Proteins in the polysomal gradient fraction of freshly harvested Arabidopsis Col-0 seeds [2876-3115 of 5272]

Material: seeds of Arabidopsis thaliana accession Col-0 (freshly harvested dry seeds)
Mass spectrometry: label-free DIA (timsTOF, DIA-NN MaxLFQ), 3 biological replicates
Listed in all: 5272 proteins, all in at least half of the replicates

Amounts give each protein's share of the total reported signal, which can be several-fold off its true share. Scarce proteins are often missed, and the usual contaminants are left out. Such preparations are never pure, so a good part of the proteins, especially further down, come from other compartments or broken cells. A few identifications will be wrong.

XPD (General transcription and DNA repair factor IIH helicase subunit XPD) | 28 ppm
At4g01870 (TolB protein-like protein) | 28 ppm
MTERF30 (At1g61980) | 28 ppm, found in 2 of 3
At5g10580 (DUF599 domain-containing protein) | 28 ppm
At1g22200 (Endoplasmic reticulum vesicle transporter protein) | 28 ppm
CRT3 (Calreticulin-3) | 28 ppm
Y3IP1 (Ycf3-interacting protein 1, chloroplastic) | 28 ppm
SYNO (Asparagine--tRNA ligase, chloroplastic/mitochondrial) | 28 ppm
DL4250W (At4g16450) | 28 ppm, found in 2 of 3
OBAP1B (Oil body-associated protein 1B) | 28 ppm
YKT62/YKT61 (VAMP-like protein YKT62) | 28 ppm, found in 2 of 3
BUB3.1 (Mitotic checkpoint protein BUB3.1) | 28 ppm
At2g13290 (Beta-1,4-N-acetylglucosaminyltransferase family protein) | 28 ppm
PDIL5-3 (Protein disulfide-isomerase 5-3) | 28 ppm
ATRPAC42 (DNA-directed RNA polymerase family protein) | 28 ppm, found in 2 of 3
At1g32060 (Phosphoribulokinase, chloroplastic) | 28 ppm
At1g60730 (Probable aldo-keto reductase 5) | 28 ppm
KEA3 (K(+) efflux antiporter 3, chloroplastic) | 28 ppm, found in 2 of 3
LSM3B/LSM3A (Sm-like protein LSM3B) | 28 ppm
ACS (Acetyl-coenzyme A synthetase, chloroplastic/glyoxysomal) | 28 ppm
SNF4 (Sucrose nonfermenting 4-like protein) | 28 ppm
At3g57050 (Cystathionine beta-lyase, chloroplastic) | 28 ppm
SYNC3 (Asparagine--tRNA ligase, cytoplasmic 3) | 28 ppm
At1g30230 (Elongation factor 1-delta 1) | 28 ppm, found in 2 of 3
TGD3 (Protein TRIGALACTOSYLDIACYLGLYCEROL 3, chloroplastic) | 28 ppm
PHYB (Phytochrome B) | 28 ppm
UNE2 (At1g78130) | 28 ppm
SAM1 (S-adenosylmethionine synthase 1) | 28 ppm
CPSF100 (Cleavage and polyadenylation specificity factor subunit 2) | 28 ppm
At1g60070 (AP-1 complex subunit gamma-2) | 28 ppm
MEE4 (NADH dehydrogenase [ubiquinone] 1 alpha subcomplex subunit 13-A) | 28 ppm, found in 2 of 3
T32B20.g (Tetratricopeptide repeat (TPR)-like superfamily protein) | 28 ppm
SPP3B (Probable sucrose-phosphatase 3b) | 28 ppm
At3g04480 (Diphthine--ammonia ligase) | 28 ppm
NAR1 (Protein NAR1) | 28 ppm
RGTA1 (Geranylgeranyl transferase type-2 subunit alpha 1) | 28 ppm
PDX11 (Pyridoxal 5'-phosphate synthase subunit PDX1.1) | 28 ppm
IGPS (Indole-3-glycerol phosphate synthase, chloroplastic) | 28 ppm
HIPP07 (Heavy metal-associated isoprenylated plant protein 7) | 28 ppm
PUX11 (Plant UBX domain-containing protein 11) | 28 ppm
CYP71B6 (Cytochrome P450 71B6) | 28 ppm
AT2G04280.1 (At2g04280) | 28 ppm, found in 2 of 3
DIN4 (2-oxoisovalerate dehydrogenase subunit beta 2, mitochondrial) | 28 ppm
SCY1 (Preprotein translocase subunit SCY1, chloroplastic) | 28 ppm, found in 2 of 3
At3g25680 (SLH domain protein) | 28 ppm
CSN7 (COP9 signalosome complex subunit 7) | 28 ppm
BSL2 (Serine/threonine-protein phosphatase BSL2) | 28 ppm
SCPL25 (Serine carboxypeptidase-like 25) | 28 ppm
At1g09920 (Expressed protein) | 28 ppm, found in 2 of 3
At2g36580 (Pyruvate kinase) | 28 ppm
At2g37020 (Translin family protein) | 28 ppm
RBP47B (Polyadenylate-binding protein RBP47B) | 28 ppm
CSD3 (Superoxide dismutase [Cu-Zn] 3) | 27 ppm
At1g03210 (Phenazine biosynthesis PhzC/PhzF protein) | 27 ppm
BTF3 (Basic transcription factor 3) | 27 ppm
At4g18230 (UDP-N-acetylglucosamine transferase subunit ALG14) | 27 ppm
ABCB6/ABCB20 (ABC transporter B family member 6) | 27 ppm
PFK5 (ATP-dependent 6-phosphofructokinase 5, chloroplastic) | 27 ppm
RAE1 (Protein RAE1) | 27 ppm
PATL2 (Patellin-2) | 27 ppm
At5g39570 (Uncharacterized protein At5g39570) | 27 ppm
At1g63110 (GPI transamidase subunit PIG-U) | 27 ppm
IMPA4 (Importin subunit alpha-4) | 27 ppm
NPSN12/NPSN13 (Novel plant SNARE 12) | 27 ppm
At3g15890 (PTI1-like tyrosine-protein kinase At3g15890) | 27 ppm
CBSCBSPB5/CBSCBSPB4 (CBS domain-containing protein CBSCBSPB5) | 27 ppm
At1g05720 (Selenoprotein F) | 27 ppm
COX5B-2 (Cytochrome c oxidase subunit 5b-2, mitochondrial) | 27 ppm
At1g07830 (Large ribosomal subunit protein uL29m) | 27 ppm
SEI1 (Seipin-1) | 27 ppm
EXL5 (Protein EXORDIUM-like 5) | 27 ppm
SMD1B (Small nuclear ribonucleoprotein SmD1b) | 27 ppm
B''BETA/B''GAMMA (Serine/threonine protein phosphatase 2A regulatory subunit B''beta) | 27 ppm
ARID3 (AT-rich interactive domain-containing protein 3) | 27 ppm
TUBB9 (Tubulin beta-9 chain) | 27 ppm
OFUT27 (O-fucosyltransferase 27) | 27 ppm
BRR2C (DExH-box ATP-dependent RNA helicase DExH14) | 27 ppm
FATA2 (Oleoyl-acyl carrier protein thioesterase 2, chloroplastic) | 27 ppm
SRC2 (Protein SRC2 homolog) | 27 ppm
GAUT11 (Hexosyltransferase GAUT11) | 27 ppm
CSI1 (Protein CELLULOSE SYNTHASE INTERACTIVE 1) | 27 ppm
At1g07360 (Zinc finger CCCH domain-containing protein 4) | 27 ppm
NOP5-1 (Probable nucleolar protein 5-1) | 27 ppm
At5g10920 (Argininosuccinate lyase, chloroplastic) | 27 ppm, found in 2 of 3
At5g52580 (TBC1 domain family member 15) | 27 ppm
PVA13 (Vesicle-associated protein 1-3) | 27 ppm, found in 2 of 3
PRA1E (PRA1 family protein E) | 27 ppm
At2g44870 (Expressed protein) | 27 ppm
SRP9 (Signal recognition particle 9 kDa protein) | 27 ppm
ANT1 (Amino acid transporter ANT1) | 27 ppm
COIL (Coilin) | 27 ppm
At5g08300 (Succinate--CoA ligase [ADP-forming] subunit alpha-1, mitochondrial) | 27 ppm
At4g38760 (Nucleoporin (DUF3414)) | 27 ppm
FLAP1 (FLUCTUATING-LIGHT-ACCLIMATION protein 1, chloroplastic) | 27 ppm
VAMP713 (Vesicle-associated membrane protein 713) | 27 ppm
CBL2/CBL3 (Calcineurin B-like protein 2) | 27 ppm
RAPTOR1 (Regulatory-associated protein of TOR 1) | 27 ppm
BIR2 (Inactive LRR receptor-like serine/threonine-protein kinase BIR2) | 27 ppm
DJ1E (DJ-1 protein homolog E) | 27 ppm, found in 2 of 3
At2g03690 (Ubiquinone biosynthesis protein COQ4 homolog, mitochondrial) | 27 ppm
IAR1 (IAA-alanine resistance protein 1) | 27 ppm
CBSDUF2 (DUF21 domain-containing protein At4g14230) | 27 ppm
AHG1 (Probable protein phosphatase 2C 75) | 27 ppm
RFC3 (Replication factor C subunit 3) | 27 ppm
At5g13260 (Myosin) | 27 ppm
RABA2A (Ras-related protein RABA2a) | 27 ppm
CPP1 (Protein CHAPERONE-LIKE PROTEIN OF POR1, chloroplastic) | 27 ppm
At1g72880 (At1g72880) | 27 ppm
At4g31570 (Nucleoporin) | 26 ppm
RD19A (Cysteine protease RD19A) | 26 ppm, found in 2 of 3
TASH3 (SH3 domain-containing protein) | 26 ppm
SES1 (Nucleophosmin) | 26 ppm
GET3D (ATPase GET3D, chloroplastic) | 26 ppm
JAL4 (Jacalin-related lectin 4) | 26 ppm
At1g29030 (Apoptosis inhibitory protein 5 (API5)) | 26 ppm
FUT13 (Alpha-(1,4)-fucosyltransferase) | 26 ppm
RH53 (DEAD-box ATP-dependent RNA helicase 53, mitochondrial) | 26 ppm
At2g33840 (Tyrosine--tRNA ligase 1, cytoplasmic) | 26 ppm
OXP1 (5-oxoprolinase 1) | 26 ppm
RAR1 (Cysteine and histidine-rich domain-containing protein RAR1) | 26 ppm, found in 2 of 3
At4g27270/FQR1 (Probable NAD(P)H dehydrogenase (quinone) FQR1-like 1) | 26 ppm, found in 2 of 3
DL3665C (Glycosyltransferase) | 26 ppm, found in 2 of 3
TPK1 (Thiamine pyrophosphokinase 1) | 26 ppm
At3g09470 (UNC93-like protein 3) | 26 ppm
ELD1 (Glycosyltransferase-like KOBITO 1) | 26 ppm, found in 2 of 3
AARE (Acylamino-acid-releasing enzyme) | 26 ppm
OFUT38 (O-fucosyltransferase 38) | 26 ppm
XRN3 (5'-3' exoribonuclease 3) | 26 ppm
PER17 (Peroxidase 17) | 26 ppm
PSAE2 (Photosystem I reaction center subunit IV B, chloroplastic) | 26 ppm, found in 2 of 3
NPC3 (Non-specific phospholipase C3) | 26 ppm
At5g15610 (Eukaryotic translation initiation factor 3 subunit M) | 26 ppm
MSI1 (Histone-binding protein MSI1) | 26 ppm
MVD1 (Diphosphomevalonate decarboxylase MVD1, peroxisomal) | 26 ppm
At2g37400 (At2g37400) | 26 ppm
At2g25950 (At2g25950) | 26 ppm
RLP51 (Receptor-like protein 51) | 26 ppm
XBAT35 (Putative E3 ubiquitin-protein ligase XBAT35) | 26 ppm
At2g20060 (Large ribosomal subunit protein uL4m) | 26 ppm
At2g30930 (Expressed protein) | 26 ppm
EXO70F1 (Exocyst subunit Exo70 family protein) | 26 ppm
LIP5 (Protein HOMOLOG OF MAMMALIAN LYST-INTERACTING PROTEIN 5) | 26 ppm
BT1 (Adenine nucleotide transporter BT1, chloroplastic/mitochondrial) | 26 ppm, found in 2 of 3
At2g02400 (NAD(P)-binding Rossmann-fold superfamily protein) | 26 ppm
MDF20.11 (RNA-binding (RRM/RBD/RNP motifs) family protein) | 26 ppm
At3g03100 (Probable NADH dehydrogenase [ubiquinone] 1 alpha subcomplex subunit 12) | 26 ppm
SEC10a/SEC10b (Exocyst complex component SEC10a) | 26 ppm
EIF4B1 (Eukaryotic translation initiation factor 4B1) | 26 ppm
MKD15.20 (AT5g23340/MKD15_20) | 26 ppm
PPC4-2 (Probable protein phosphatase 2C 21) | 26 ppm
U2A' (U2 small nuclear ribonucleoprotein A') | 26 ppm
MO3 (Monooxygenase 3) | 26 ppm, found in 2 of 3
At1g71250 (GDSL esterase/lipase At1g71250) | 26 ppm
CSN1 (COP9 signalosome complex subunit 1) | 26 ppm
At2g26780 (ARM repeat superfamily protein) | 26 ppm
NOP2A (25S rRNA (cytosine-C(5))-methyltransferase NOP2A) | 26 ppm
CBSX6 (CBS domain-containing protein CBSX6) | 26 ppm
CALS3 (Callose synthase 3) | 26 ppm
C7A10.170 (At4g37190) | 26 ppm
COBL7 (COBRA-like protein 7) | 26 ppm
At3g47300 (SelT-like protein) | 26 ppm
KLCR3 (Protein KINESIN LIGHT CHAIN-RELATED 3) | 26 ppm
AGO2 (Protein argonaute 2) | 26 ppm
At3g11620 (Alpha/beta-Hydrolases superfamily protein) | 26 ppm
ATJ13 (Chaperone protein dnaJ 13) | 26 ppm
CDC5 (Cell division cycle 5-like protein) | 26 ppm
NUP160 (Nuclear pore complex protein NUP160) | 26 ppm
At1g29320 (Transducin/WD40 repeat-like superfamily protein) | 26 ppm
UCRY (Cytochrome b-c1 complex subunit 10, mitochondrial) | 26 ppm, found in 2 of 3
At1g23280 (Protein MAK16 homolog) | 26 ppm
RAP2-1 (Ethylene-responsive transcription factor RAP2-1) | 26 ppm
MJB21.15 (Maf-like protein) | 26 ppm
At1g14650 (Probable splicing factor 3A subunit 1) | 25 ppm
At4g29270 (Acid phosphatase-like protein) | 25 ppm
At1g16080 (Nuclear protein) | 25 ppm
SWI3B (SWI/SNF complex subunit SWI3B) | 25 ppm
BETAA-AD (Beta-adaptin-like protein A) | 25 ppm
RPS13 (Small ribosomal subunit protein uS13c) | 25 ppm
HMGB10 (High mobility group B protein 10) | 25 ppm, found in 2 of 3
RPL2-N (Large ribosomal subunit protein uL2mz, N-terminal part) | 25 ppm
RGGA (RGG repeats nuclear RNA binding protein A) | 25 ppm
At5g10740/WIN2 (Probable protein phosphatase 2C 69) | 25 ppm
At2g44760 (Dihydroorotate dehydrogenase (DUF3598)) | 25 ppm
BGAL8 (Beta-galactosidase 8) | 25 ppm
At1g12930 (ARM repeat superfamily protein) | 25 ppm, found in 2 of 3
ARID4 (AT-rich interactive domain-containing protein 4) | 25 ppm
S-ACP-DES3 (Stearoyl-[acyl-carrier-protein] 9-desaturase 3, chloroplastic) | 25 ppm
RABA1B (Ras-related protein RABA1b) | 25 ppm
At1g30570 (Probable receptor-like protein kinase At1g30570) | 25 ppm
ABCI6 (ABC transporter I family member 6, chloroplastic) | 25 ppm
COG2 (Conserved oligomeric Golgi complex subunit 2) | 25 ppm
PDAT1 (Phospholipid:diacylglycerol acyltransferase 1) | 25 ppm
MDK4.12 (Cotton fiber expressed protein 1-like protein) | 25 ppm
PTAC10 (Protein PLASTID TRANSCRIPTIONALLY ACTIVE 10) | 25 ppm
FZL (Probable transmembrane GTPase FZO-like, chloroplastic) | 25 ppm
PPD1 (PsbP domain-containing protein 1, chloroplastic) | 25 ppm, found in 2 of 3
HPR (Glycerate dehydrogenase HPR, peroxisomal) | 25 ppm
FUT3 (Fucosyltransferase 3) | 25 ppm
PGPS2 (CDP-diacylglycerol--glycerol-3-phosphate 3-phosphatidyltransferase 2) | 25 ppm, found in 2 of 3
AUXILIN-LIKE3 (At1g21660) | 25 ppm
UBP13 (Ubiquitin C-terminal hydrolase 13) | 25 ppm
APSE (Alpha-galactosidase) | 25 ppm, found in 2 of 3
At1g66130 (NAD(P)-binding Rossmann-fold superfamily protein) | 25 ppm
At4g28706 (PfkB-like carbohydrate kinase family protein) | 25 ppm
HOS1 (E3 ubiquitin-protein ligase HOS1) | 25 ppm
OEP161 (Outer envelope pore protein 16-1, chloroplastic) | 25 ppm, found in 2 of 3
ALPHA/BETA-HYD (Alpha/beta-Hydrolases superfamily protein) | 25 ppm
CIB22 (NADH dehydrogenase [ubiquinone] 1 beta subcomplex subunit 9) | 25 ppm
SEH1 (Protein SEH1) | 25 ppm
RPN1B (26S proteasome non-ATPase regulatory subunit 2 homolog B) | 25 ppm
At2g40600 (Appr-1-p processing enzyme family protein) | 25 ppm
TOC132 (Translocase of chloroplast 132, chloroplastic) | 25 ppm
SEC5B (Exocyst complex component SEC5B) | 25 ppm
TMN6 (Transmembrane 9 superfamily member 6) | 25 ppm
KTN80.2 (Katanin p80 WD40 repeat-containing subunit B1 homolog KTN80.2) | 25 ppm
ACA10 (Calcium-transporting ATPase 10, plasma membrane-type) | 25 ppm
SURF1 (Surfeit locus protein 1) | 25 ppm
At3g07850 (Exopolygalacturonase clone GBGA483) | 25 ppm
PES (Pescadillo homolog) | 25 ppm
At1g60420 (Probable nucleoredoxin 1) | 25 ppm
ABC1K3 (Protein ACTIVITY OF BC1 COMPLEX KINASE 3, chloroplastic) | 25 ppm
At4g23930 (Late embryogenesis abundant (LEA) hydroxyproline-rich glycoprotein family) | 25 ppm
At3g19870 (AP-5 complex subunit beta-like protein) | 25 ppm
P4H5 (Prolyl 4-hydroxylase 5) | 25 ppm
PAI2 (N-(5'-phosphoribosyl)anthranilate isomerase 2, chloroplastic) | 25 ppm
At1g27430 (GYF domain-containing protein) | 25 ppm
At3g03610 (ELMO/CED-12 family protein) | 25 ppm, found in 2 of 3
AN (C-terminal binding protein AN) | 25 ppm
SOQ1 (Protein SUPPRESSOR OF QUENCHING 1, chloroplastic) | 25 ppm
SWEETIE (Protein SWEETIE) | 24 ppm
CSLC6 (Probable xyloglucan glycosyltransferase 6) | 24 ppm
UBP2 (Ubiquitin carboxyl-terminal hydrolase 2) | 24 ppm
DSK2A (Ubiquitin domain-containing protein DSK2a) | 24 ppm
PWP2 (Periodic tryptophan protein 2) | 24 ppm
TRA1A (Phosphatidylinositol 3-and 4-kinase family protein with FAT domain-containing protein) | 24 ppm
TOL2 (TOM1-like protein 2) | 24 ppm, found in 2 of 3
PHF1 (SEC12-like protein 1) | 24 ppm
UGT84A2 (UDP-glycosyltransferase 84A2) | 24 ppm
GC2 (Golgin candidate 2) | 24 ppm
FAAH (Fatty acid amide hydrolase) | 24 ppm